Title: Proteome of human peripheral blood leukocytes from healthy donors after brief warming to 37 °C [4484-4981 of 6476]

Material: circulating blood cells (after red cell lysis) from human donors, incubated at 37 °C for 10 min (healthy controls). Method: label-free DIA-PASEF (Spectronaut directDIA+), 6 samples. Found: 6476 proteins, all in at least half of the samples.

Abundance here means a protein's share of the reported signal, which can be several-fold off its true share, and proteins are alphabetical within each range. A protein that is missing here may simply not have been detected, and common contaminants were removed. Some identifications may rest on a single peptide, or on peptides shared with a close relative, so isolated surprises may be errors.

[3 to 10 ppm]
gene	name
AAGAB	Alpha- and gamma-adaptin-binding protein p34
AAMP	Angio-associated migratory cell protein
AARS2	Alanine--tRNA ligase, mitochondrial
ABCA13	ATP-binding cassette sub-family A member 13
ABCA7	Phospholipid-transporting ATPase ABCA7
ABCB10	ATP-binding cassette sub-family B member 10, mitochondrial
ABCB7	Iron-sulfur clusters transporter ABCB7, mitochondrial
ABCC1	Multidrug resistance-associated protein 1
ABCC4	ATP-binding cassette sub-family C member 4
ABCD1	ATP-binding cassette sub-family D member 1
ABHD13	Protein ABHD13
ACP6	Lysophosphatidic acid phosphatase type 6
ACTR3B	Actin-related protein 3B
ACTR5	Actin-related protein 5
ACVR1	Activin receptor type-1
ADGRE1	Adhesion G protein-coupled receptor E1
ADGRE2	Adhesion G protein-coupled receptor E2
ADI1	Acireductone dioxygenase
ADPRH	ADP-ribosylhydrolase ARH1
AGT	Angiotensinogen
AKAP12	A-kinase anchor protein 12
AKAP17A	A-kinase anchor protein 17A
ALCAM	CD166 antigen
ALDH7A1	Alpha-aminoadipic semialdehyde dehydrogenase
ALG11	GDP-Man:Man(3)GlcNAc(2)-PP-Dol alpha-1,2-mannosyltransferase
ALG3	Dol-P-Man:Man(5)GlcNAc(2)-PP-Dol alpha-1,3-mannosyltransferase
ALG9	Alpha-1,2-mannosyltransferase ALG9
ALKBH5	RNA demethylase ALKBH5
AMBP	Protein AMBP
ANAPC4	Anaphase-promoting complex subunit 4
ANAPC5	Anaphase-promoting complex subunit 5
ANKHD1	Ankyrin repeat and KH domain containing 1
ANKRD28	Serine/threonine-protein phosphatase 6 regulatory ankyrin repeat subunit A
APOBEC3A	DNA dC->dU-editing enzyme APOBEC-3A
APOBEC3C	DNA dC->dU-editing enzyme APOBEC-3C
APOBEC3G	DNA dC->dU-editing enzyme APOBEC-3G
APOE	Apolipoprotein E
ARID4B	AT-rich interactive domain-containing protein 4B
ARIH2	E3 ubiquitin-protein ligase ARIH2
ARL11	ADP-ribosylation factor-like protein 11
ARL2BP	ADP-ribosylation factor-like protein 2-binding protein
ASDURF	ASNSD1 upstream open reading frame protein
ASTE1	Single-strand DNA endonuclease ASTE1
ASXL2	Putative Polycomb group protein ASXL2
ATCAY	Caytaxin
ATG13	Autophagy-related protein 13
ATG4C	Cysteine protease ATG4C
ATP1B1	Sodium/potassium-transporting ATPase subunit beta-1
ATP2B3	Plasma membrane calcium-transporting ATPase 3
ATP2C1	Calcium-transporting ATPase type 2C member 1
ATP9A	Probable phospholipid-transporting ATPase IIA
ATRN	Attractin
B3GNT2	N-acetyllactosaminide beta-1,3-N-acetylglucosaminyltransferase 2
BACH1	Transcription regulator protein BACH1
BAG2	BAG family molecular chaperone regulator 2
BAG5	BAG family molecular chaperone regulator 5
BLOC1S6	Biogenesis of lysosome-related organelles complex 1 subunit 6
BORCS7	BLOC-1-related complex subunit 7
BRAP	BRCA1-associated protein
BUD13	BUD13 homolog
C11orf98	Uncharacterized protein C11orf98
C15orf40	UPF0235 protein C15orf40
C1orf122	Uncharacterized protein C1orf122
C1orf198	Uncharacterized protein C1orf198
C1RL	Complement C1r subcomponent-like protein
C2orf76	UPF0538 protein C2orf76
C3orf38	Uncharacterized protein C3orf38
C4BPA	C4b-binding protein alpha chain
C9	Complement component C9
CA13	Carbonic anhydrase 13
CALCOCO2	Calcium-binding and coiled-coil domain-containing protein 2
CASP2	Caspase-2
CCDC127	Coiled-coil domain-containing protein 127
CCDC91	Coiled-coil domain-containing protein 91
CCDC97	Coiled-coil domain-containing protein 97
CCNDBP1	Cyclin-D1-binding protein 1
CCNK	Cyclin-K
CCNY	Cyclin-Y
CCR2	C-C chemokine receptor type 2
CD180	CD180 antigen
CD244	Natural killer cell receptor 2B4
CDAN1	Codanin-1
CDC23	Cell division cycle protein 23 homolog
CDC42BPB	Serine/threonine-protein kinase MRCK beta
CDK11A	Cyclin-dependent kinase 11A
CDK13	Cyclin-dependent kinase 13
CEACAM3	Cell adhesion molecule CEACAM3
CEBPA	CCAAT/enhancer-binding protein alpha
CEP250	Centrosome-associated protein CEP250
CHCHD7	Coiled-coil-helix-coiled-coil-helix domain-containing protein 7
CHD1L	Chromodomain-helicase-DNA-binding protein 1-like
CHLSN	Protein cholesin
CLDN5	Claudin-5
CLEC16A	Protein CLEC16A
CLIC3	Chloride intracellular channel protein 3
CLPB	Mitochondrial disaggregase
CLYBL	Citramalyl-CoA lyase, mitochondrial
CMTM2	CKLF-like MARVEL transmembrane domain-containing protein 2
CNBP	CCHC-type zinc finger nucleic acid binding protein
CNTRL	Centriolin
COA6	Cytochrome c oxidase assembly factor 6 homolog
COG1	Conserved oligomeric Golgi complex subunit 1
COG2	Conserved oligomeric Golgi complex subunit 2
COG3	Conserved oligomeric Golgi complex subunit 3
COG4	Conserved oligomeric Golgi complex subunit 4
COG7	Conserved oligomeric Golgi complex subunit 7
COG8	Conserved oligomeric Golgi complex subunit 8
COMTD1	Catechol O-methyltransferase domain-containing protein 1
COQ5	2-methoxy-6-polyprenyl-1,4-benzoquinol methylase, mitochondrial
COQ8A	Atypical kinase COQ8A, mitochondrial
CRADD	Death domain-containing protein CRADD
CREBBP	CREB-binding protein
CRELD1	protein disulfide-isomerase
CRK	Adapter molecule crk
CRYGD	Gamma-crystallin D
CTDSPL	CTD small phosphatase-like protein
CTNNBL1	Beta-catenin-like protein 1
CTSW	Cathepsin W
CXCL3	C-X-C motif chemokine 3
CXCL5	C-X-C motif chemokine 5
CYP27A1	Sterol 26-hydroxylase, mitochondrial
CYTH2	Cytohesin-2
DAB2	Disabled homolog 2
DCAF8	DDB1- and CUL4-associated factor 8
DCTD	Deoxycytidylate deaminase
DDA1	DET1- and DDB1-associated protein 1
DDX47	Probable ATP-dependent RNA helicase DDX47
DENND4C	DENN domain-containing protein 4C
DGKG	Diacylglycerol kinase gamma
DHPS	Deoxyhypusine synthase
DHX29	ATP-dependent RNA helicase DHX29
DIMT1	Dimethyladenosine transferase
DMXL1	DmX-like protein 1
DMXL2	DmX-like protein 2
DNAJA3	DnaJ homolog subfamily A member 3, mitochondrial
DPH3	Diphthamide biosynthesis protein 3
DPP8	Dipeptidyl peptidase 8
E2F3	Transcription factor E2F3
E2F4	Transcription factor E2F4
EBNA1BP2	Probable rRNA-processing protein EBP2
ECHDC2	Enoyl-CoA hydratase domain-containing protein 2, mitochondrial
EGLN1	Egl nine homolog 1
EHHADH	Peroxisomal bifunctional enzyme
EMC4	ER membrane protein complex subunit 4
EMC6	ER membrane protein complex subunit 6
EMC7	Endoplasmic reticulum membrane protein complex subunit 7
EMP3	Epithelial membrane protein 3
ENO3	Beta-enolase
EPB41L2	Band 4.1-like protein 2
EPM2AIP1	EPM2A-interacting protein 1
ERG28	Ergosterol biosynthetic protein 28 homolog
ERMAP	Erythroid membrane-associated protein
EXOSC10	Exosome complex component 10
F2RL3	Proteinase-activated receptor 4
FADD	FAS-associated death domain protein
FAM234A	Protein FAM234A
FAM98A	Protein FAM98A
FAM98C	Protein FAM98C
FAR1	Fatty acyl-CoA reductase 1
FAS	Tumor necrosis factor receptor superfamily member 6
FASTKD2	FAST kinase domain-containing protein 2, mitochondrial
FBXL8	F-box/LRR-repeat protein 8
FBXW2	F-box/WD repeat-containing protein 2
FCHO2	F-BAR domain only protein 2
FGGY	FGGY carbohydrate kinase domain-containing protein
FIBP	Acidic fibroblast growth factor intracellular-binding protein
FIG4	FIG4 phosphoinositide 5-phosphatase
FNBP4	Formin-binding protein 4
FNDC3A	Fibronectin type-III domain-containing protein 3A
FRG1	Protein FRG1
FRMD4A	FERM domain-containing protein 4A
FRY	Protein furry homolog
FYCO1	FYVE and coiled-coil domain-containing protein 1
FYTTD1	UAP56-interacting factor
GALNT3	Polypeptide N-acetylgalactosaminyltransferase 3
GAS7	Growth arrest-specific protein 7
GBP4	Guanylate-binding protein 4
GCSAML	Germinal center-associated signaling and motility-like protein
GEMIN2	Gem-associated protein 2
GFER	FAD-linked sulfhydryl oxidase ALR
GGACT	Gamma-glutamylaminecyclotransferase
GLRX5	Glutaredoxin-related protein 5, mitochondrial
GMEB1	Glucocorticoid modulatory element-binding protein 1
GMEB2	Glucocorticoid modulatory element-binding protein 2
GNAI1	Guanine nucleotide-binding protein G(i) subunit alpha-1
GNPNAT1	Glucosamine 6-phosphate N-acetyltransferase
GOLGA4	Golgin subfamily A member 4
GPN1	GPN-loop GTPase 1
GRSF1	G-rich sequence factor 1
GRWD1	Glutamate-rich WD repeat-containing protein 1
GTF2A1	Transcription initiation factor IIA subunit 1
GTF2H5	General transcription factor IIH subunit 5
GTF3C2	General transcription factor 3C polypeptide 2
GTF3C4	General transcription factor 3C polypeptide 4
GZMB	Granzyme B
HACD3	Very-long-chain (3R)-3-hydroxyacyl-CoA dehydratase 3
HBZ	Hemoglobin subunit zeta
HDAC3	Histone deacetylase 3
HDAC4	Histone deacetylase 4
HDDC3	Guanosine-3',5'-bis(diphosphate) 3'-pyrophosphohydrolase MESH1
HEATR1	HEAT repeat-containing protein 1
HEATR3	HEAT repeat-containing protein 3
HIGD1A	HIG1 domain family member 1A, mitochondrial
HSH2D	Hematopoietic SH2 domain-containing protein
HSPA6	Heat shock 70 kDa protein 6
HYPK	Huntingtin-interacting protein K
IFIT1	Antiviral innate immune response effector IFIT1
IFIT5	Interferon-induced protein with tetratricopeptide repeats 5
IGLV1-47	Immunoglobulin lambda variable 1-47
IKBKE	Inhibitor of nuclear factor kappa-B kinase subunit epsilon
IKZF3	Zinc finger protein Aiolos
IMPACT	Protein IMPACT
INTS2	Integrator complex subunit 2
INTS4	Integrator complex subunit 4
INTS5	Integrator complex subunit 5
INTS6	Integrator complex subunit 6
IPO13	Importin-13
IQGAP3	Ras GTPase-activating-like protein IQGAP3
IRF2BPL	Probable E3 ubiquitin-protein ligase IRF2BPL
IRF5	Interferon regulatory factor 5
ISCU	Iron-sulfur cluster assembly enzyme ISCU
ITFG1	T-cell immunomodulatory protein
ITGA9	Integrin alpha-9
ITPK1	Inositol-tetrakisphosphate 1-kinase
KATNA1	Katanin p60 ATPase-containing subunit A1
KBTBD2	Kelch repeat and BTB domain-containing protein 2
KDM1A	Lysine-specific histone demethylase 1A
KIF13A	Kinesin-like protein KIF13A
KLF13	Krueppel-like factor 13
KLF3	Krueppel-like factor 3
KRTCAP2	Dolichyl-diphosphooligosaccharide--protein glycosyltransferase subunit KCP2
KSR1	Kinase suppressor of Ras 1
LARP4B	La-related protein 4B
LARS2	Leucine--tRNA ligase, mitochondrial
LAS1L	Ribosomal biogenesis protein LAS1L
LEPROTL1	Leptin receptor overlapping transcript-like 1
LIG4	DNA ligase 4
LIPE	Hormone-sensitive lipase
LITAF	Lipopolysaccharide-induced tumor necrosis factor-alpha factor
LY96	Lymphocyte antigen 96
LYRM4	LYR motif-containing protein 4
LYST	Lysosomal-trafficking regulator
MAD2L1	Mitotic spindle assembly checkpoint protein MAD2A
MAN2B2	Epididymis-specific alpha-mannosidase
MANEA	Glycoprotein endo-alpha-1,2-mannosidase
MAP7D1	MAP7 domain-containing protein 1
MAP9	Microtubule-associated protein 9
MAPK7	Mitogen-activated protein kinase 7
MBD1	Methyl-CpG-binding domain protein 1
MBD2	Methyl-CpG-binding domain protein 2
MCM6	DNA replication licensing factor MCM6
MDM1	Nuclear protein MDM1
MEAK7	MTOR-associated protein MEAK7
MECR	Enoyl-[acyl-carrier-protein] reductase, mitochondrial
MED1	Mediator of RNA polymerase II transcription subunit 1
MED10	Mediator of RNA polymerase II transcription subunit 10
MED14	Mediator of RNA polymerase II transcription subunit 14
MED22	Mediator of RNA polymerase II transcription subunit 22
MED23	Mediator of RNA polymerase II transcription subunit 23
MED27	Mediator of RNA polymerase II transcription subunit 27
METAP1	Methionine aminopeptidase 1
MFAP1	Microfibrillar-associated protein 1
MGST3	Glutathione S-transferase 3, mitochondrial
MINDY2	Ubiquitin carboxyl-terminal hydrolase MINDY-2
MKNK1	MAP kinase-interacting serine/threonine-protein kinase 1
MON1B	Vacuolar fusion protein MON1 homolog B
MON2	Protein MON2 homolog
MRPL13	Large ribosomal subunit protein uL13m
MRPL21	Large ribosomal subunit protein bL21m
MRPL22	Large ribosomal subunit protein uL22m
MRPL24	Large ribosomal subunit protein uL24m
MRPL34	Large ribosomal subunit protein bL34m
MRPL39	Large ribosomal subunit protein mL39
MRPL4	Large ribosomal subunit protein uL4m
MRPL41	Large ribosomal subunit protein mL41
MRPL43	Large ribosomal subunit protein mL43
MRPL47	Large ribosomal subunit protein uL29m
MRPS15	Small ribosomal subunit protein uS15m
MRPS18B	Small ribosomal subunit protein mS40
MRPS22	Small ribosomal subunit protein mS22
MRPS9	Small ribosomal subunit protein uS9m
MS4A1	B-lymphocyte antigen CD20
MSL3	MSL complex subunit 3
MTHFR	Methylenetetrahydrofolate reductase (NADPH)
MTIF2	Translation initiation factor IF-2, mitochondrial
MTX1	Metaxin-1
MVB12A	Multivesicular body subunit 12A
MYL4	Myosin light chain 4
MYO1C	Unconventional myosin-Ic
MZT2B/MZT2A	Mitotic-spindle organizing protein 2B
NAA20	N-alpha-acetyltransferase 20
NAA50	N-alpha-acetyltransferase 50
NCBP3	Nuclear cap-binding protein subunit 3
NCKIPSD	NCK-interacting protein with SH3 domain
NCOR1	Nuclear receptor corepressor 1
NCOR2	Nuclear receptor corepressor 2
NDUFAF4	NADH dehydrogenase [ubiquinone] 1 alpha subcomplex assembly factor 4
NDUFS6	NADH dehydrogenase [ubiquinone] iron-sulfur protein 6, mitochondrial
NFATC1	Nuclear factor of activated T-cells, cytoplasmic 1
NFKBIB	NF-kappa-B inhibitor beta
NME4	Nucleoside diphosphate kinase, mitochondrial
NPC1	NPC intracellular cholesterol transporter 1
NPL	N-acetylneuraminate lyase
NSL1	Kinetochore-associated protein NSL1 homolog
NUB1	NEDD8 ultimate buster 1
NUCKS1	Nuclear ubiquitous casein and cyclin-dependent kinase substrate 1
NUDCD3	NudC domain-containing protein 3
NUP43	Nucleoporin Nup43
OAT	Ornithine aminotransferase, mitochondrial
OCIAD2	OCIA domain-containing protein 2
OPLAH	5-oxoprolinase
ORC4	Origin recognition complex subunit 4
OTUD4	OTU domain-containing protein 4
OVCA2	Esterase OVCA2
P2RY8	S-geranylgeranyl-glutathione receptor P2RY8
P3H1	Prolyl 3-hydroxylase 1
PARP12	Protein mono-ADP-ribosyltransferase PARP12
PARP9	Protein mono-ADP-ribosyltransferase PARP9
PATL1	Protein PAT1 homolog 1
PCGF1	Polycomb group RING finger protein 1
PCMTD1	Protein-L-isoaspartate O-methyltransferase domain-containing protein 1
PGPEP1	Pyroglutamyl-peptidase 1
PHACTR4	Phosphatase and actin regulator 4
PITPNM2	Membrane-associated phosphatidylinositol transfer protein 2
PKN2	Serine/threonine-protein kinase N2
PLEKHO1	Pleckstrin homology domain-containing family O member 1
PLOD1	Procollagen-lysine,2-oxoglutarate 5-dioxygenase 1
PLOD3	Multifunctional procollagen lysine hydroxylase and glycosyltransferase LH3
PNKD	Probable thioesterase PNKD
PNPLA2	Patatin-like phospholipase domain-containing protein 2
POGLUT1	Protein O-glucosyltransferase 1
PPIL4	Peptidyl-prolyl cis-trans isomerase-like 4
PPM1M	Protein phosphatase 1M
PRKD3	Serine/threonine-protein kinase D3
PRTFDC1	Phosphoribosyltransferase domain-containing protein 1
PRXL2A	Peroxiredoxin-like 2A
PRXL2B	Prostamide/prostaglandin F synthase
PSME3IP1	PSME3-interacting protein
PSMG1	Proteasome assembly chaperone 1
PSMG3	Proteasome assembly chaperone 3
PTGDR2	Prostaglandin D2 receptor 2
PTK2	Focal adhesion kinase 1
PTPN9	Tyrosine-protein phosphatase non-receptor type 9
RAB12	Ras-related protein Rab-12
RAB2B	Ras-related protein Rab-2B
RAB34	Ras-related protein Rab-34
RAB3C	Ras-related protein Rab-3C
RALBP1	RalA-binding protein 1
RBM23	Probable RNA-binding protein 23
RBM24/RBM38	RNA-binding protein 24
RBM6	RNA-binding protein 6
RCHY1	RING finger and CHY zinc finger domain-containing protein 1
RCOR3	REST corepressor 3
RDH13	Retinol dehydrogenase 13
RETREG3	Reticulophagy regulator 3
RHD	Blood group Rh(D) polypeptide
RIPOR3	RIPOR family member 3
RNF14	E3 ubiquitin-protein ligase RNF14
RNF167	E3 ubiquitin-protein ligase RNF167
RPL36A/RPL36AL	Large ribosomal subunit protein eL42
RPL9	Large ribosomal subunit protein uL6
RPS6KB1	Ribosomal protein S6 kinase beta-1
RRP1B	Ribosomal RNA processing protein 1 homolog B
RRP8	Ribosomal RNA-processing protein 8
RSBN1	Lysine-specific demethylase 9
RSBN1L	Lysine-specific demethylase RSBN1L
RTN1	Reticulon-1
SAP18	Histone deacetylase complex subunit SAP18
SAT2	Thialysine N-epsilon-acetyltransferase
SATB1	DNA-binding protein SATB1
SCAF11	Protein SCAF11
SCAF4	SR-related and CTD-associated factor 4
SCAMP3	Secretory carrier-associated membrane protein 3
SCLY	Selenocysteine lyase
SCRN3	Secernin-3
SEC24A	Protein transport protein Sec24A
SELENOO	Protein adenylyltransferase SelO, mitochondrial
SELENOW	Selenoprotein W
SENP7	Sentrin-specific protease 7
SERPINA4	Kallistatin
SFXN2	Sideroflexin-2
SH2D1A	SH2 domain-containing protein 1A
SHFL	Shiftless antiviral inhibitor of ribosomal frameshifting protein
SHKBP1	SH3KBP1-binding protein 1
SIDT2	SID1 transmembrane family member 2
SLC25A40	Mitochondrial glutathione transporter SLC25A40
SLC29A3	Equilibrative nucleoside transporter 3
SLC2A13	Proton myo-inositol cotransporter
SLC2A5	Solute carrier family 2, facilitated glucose transporter member 5
SLC33A1	Acetyl-coenzyme A transporter 1
SLC9A1	Sodium/hydrogen exchanger 1
SMG8	Nonsense-mediated mRNA decay factor SMG8
SMG9	Nonsense-mediated mRNA decay factor SMG9
SMIM20	Small integral membrane protein 20
SMN1	Survival motor neuron protein
SNW1	SNW domain-containing protein 1
SNX30	Sorting nexin-30
SOX30	Transcription factor SOX-30
SP4	Transcription factor Sp4
SPTBN4	Spectrin beta chain, non-erythrocytic 4
SQSTM1	Sequestosome-1
SRCAP	Helicase SRCAP
SSNA1	Microtubule nucleation factor SSNA1
STEAP3	Metalloreductase STEAP3
STEEP1	STING ER exit protein
STIM2	Stromal interaction molecule 2
STK3	Serine/threonine-protein kinase 3
STON2	Stonin-2
STRBP	Spermatid perinuclear RNA-binding protein
STUB1	E3 ubiquitin-protein ligase CHIP
STX16	Syntaxin-16
STXBP1	Syntaxin-binding protein 1
TAF6L	TAF6-like RNA polymerase II p300/CBP-associated factor-associated factor 65 kDa subunit 6L
TAF7	Transcription initiation factor TFIID subunit 7
TAPT1	Transmembrane anterior posterior transformation protein 1 homolog
TARS2	Threonine--tRNA ligase, mitochondrial
TBC1D25	TBC1 domain family member 25
TBL1X	F-box-like/WD repeat-containing protein TBL1X
TDRD7	Tudor domain-containing protein 7
TERF2	Telomeric repeat-binding factor 2
TFCP2	Alpha-globin transcription factor CP2
TFF3	Trefoil factor 3
TFRC	Transferrin receptor protein 1
THAP11	THAP domain-containing protein 11
THEMIS	Protein THEMIS
TIMM17B	Mitochondrial import inner membrane translocase subunit Tim17-B
TIMM21	Mitochondrial import inner membrane translocase subunit Tim21
TIMP3	Metalloproteinase inhibitor 3
TJAP1	Tight junction-associated protein 1
TLE5	TLE family member 5
TMA16	Translation machinery-associated protein 16
TMBIM6	Bax inhibitor 1
TMC3	Transmembrane channel-like protein 3
TMEM209	Transmembrane protein 209
TMEM245	Transmembrane protein 245
TMEM50A	Transmembrane protein 50A
TMEM65	Transmembrane protein 65
TMEM9B	Transmembrane protein 9B
TMF1	TATA element modulatory factor
TMLHE	Trimethyllysine dioxygenase, mitochondrial
TMPPE	Transmembrane protein with metallophosphoesterase domain
TNFAIP3	Tumor necrosis factor alpha-induced protein 3
TNFRSF1B	Tumor necrosis factor receptor superfamily member 1B
TNFSF10	Tumor necrosis factor ligand superfamily member 10
TNIP2	TNFAIP3-interacting protein 2
TNK2	Activated CDC42 kinase 1
TOE1	Target of EGR1 protein 1
TOP3B	DNA topoisomerase 3-beta-1
TOX4	TOX high mobility group box family member 4
TP53BP1	TP53-binding protein 1
TRAF2	TNF receptor-associated factor 2
TRIM4	E3 ubiquitin-protein ligase TRIM4
TRIP11	Thyroid receptor-interacting protein 11
TRNAU1AP	tRNA selenocysteine 1-associated protein 1
TSC22D2	TSC22 domain family protein 2
TSR1	Pre-rRNA-processing protein TSR1 homolog
TTC27	Tetratricopeptide repeat protein 27
TTC4	Tetratricopeptide repeat protein 4
TUBA1C	Tubulin alpha-1C chain
TUBA3C/TUBA3D	Tubulin alpha-3C chain
TUBB6	Tubulin beta-6 chain
TUBG1/TUBG2	Tubulin gamma-1 chain
TXLNA	Alpha-taxilin
TXN2	Thioredoxin, mitochondrial
UBN1	Ubinuclein-1
UNC93B1	Protein unc-93 homolog B1
UNK	RING finger protein unkempt homolog
UQCC2	Ubiquinol-cytochrome c reductase complex assembly factor 2
USP11	Ubiquitin carboxyl-terminal hydrolase 11
USP12	Ubiquitin carboxyl-terminal hydrolase 12
USP32	Ubiquitin carboxyl-terminal hydrolase 32
VAMP5	Vesicle-associated membrane protein 5
VHL	von Hippel-Lindau disease tumor suppressor
VIRMA	Protein virilizer homolog
VRK3	Serine/threonine-protein kinase VRK3
WAC	WW domain-containing adapter protein with coiled-coil
WARS2	Tryptophan--tRNA ligase, mitochondrial
WBP4	WW domain-binding protein 4
WDR12	Ribosome biogenesis protein WDR12
WRN	Bifunctional 3'-5' exonuclease/ATP-dependent helicase WRN
WWP1	NEDD4-like E3 ubiquitin-protein ligase WWP1
XYLB	Xylulose kinase
YARS2	Tyrosine--tRNA ligase, mitochondrial
YIPF6	Protein YIPF6
ZBTB14	Zinc finger and BTB domain-containing protein 14
ZC3H12A	Endoribonuclease ZC3H12A
ZDHHC17	Palmitoyltransferase ZDHHC17
ZFPL1	Zinc finger protein-like 1
ZFY/ZFX	Zinc finger Y-chromosomal protein
ZFYVE1	Zinc finger FYVE domain-containing protein 1
ZFYVE26	Zinc finger FYVE domain-containing protein 26
ZMYND8	Zinc finger MYND-type containing 8
ZNF131	Zinc finger protein 131
ZNF24	Zinc finger protein 24
ZNF330	Zinc finger protein 330
ZNF652	Zinc finger protein 652
ZNF800	Zinc finger protein 800
ZNF830	Zinc finger protein 830